TG 18:2_18:2_22:4

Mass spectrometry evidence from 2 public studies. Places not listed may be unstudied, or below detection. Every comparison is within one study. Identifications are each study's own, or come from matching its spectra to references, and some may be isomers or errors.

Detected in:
- retina (Mus musculus); 1 study
- blood plasma (Rattus norvegicus); 1 study
- gastrocnemius muscle (Rattus norvegicus); 1 study
- heart (Rattus norvegicus); 1 study
- kidney (Rattus norvegicus); 1 study
- lung (Rattus norvegicus); 1 study

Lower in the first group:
- 8 weeks of endurance training vs sedentary control — heart of adult male F344 rats — 1.9x (n=5)